Arabidopsis thaliana Uncharacterized protein At3g62360 (At3g62360)

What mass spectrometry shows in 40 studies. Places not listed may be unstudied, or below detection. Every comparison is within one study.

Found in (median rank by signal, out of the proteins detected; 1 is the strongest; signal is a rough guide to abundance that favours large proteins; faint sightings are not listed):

  root	no. 500 of 7100 (4 studies, 380 to 740)
  leaf epidermis (Arabidopsis thaliana with Fusarium graminearum)	no. 580 of 3600 (1 study)
  leaf epidermis	no. 640 of 3700 (1 study)
  seed	no. 1200 of 7800 (1 study)
  dry seed	no. 740 of 2800 (1 study)
  seedling	no. 950 of 4200 (14 studies, middle half 860 to 1500)
  cultured cells	no. 1500 of 4700 (2 studies, 1300 to 1600)
  leaf	no. 1300 of 3000 (7 studies, 340 to 1500)
  shoot	no. 1600 of 4800 (4 studies, 1200 to 2600)
  rosette	no. 1700 of 4600 (2 studies, 1200 to 2200)
  whole plant	no. 2100 of 4600 (5 studies, 1100 to 4600)
  seedling (Arabidopsis thaliana with Actinacidiphila bryophytorum)	no. 1600 of 2400 (1 study)

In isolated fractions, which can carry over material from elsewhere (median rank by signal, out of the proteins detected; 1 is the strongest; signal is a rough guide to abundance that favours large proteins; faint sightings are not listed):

  root, plasma membrane	no. 290 of 4800 (1 study)
  leaf, membranes	no. 400 of 2000 (2 studies, 120 to 690)

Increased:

  amiNAA10 knockdown vs wild type [leaves of Arabidopsis thaliana]: 1.6× (n=3)

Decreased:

  carbon starvation vs control with carbon [Arabidopsis thaliana Col-0 plants]: 2.3× (n=4)
  carbon starvation vs control with carbon, in atg8 nine-gene mutant [Arabidopsis thaliana plants]: 1.6× (n=4)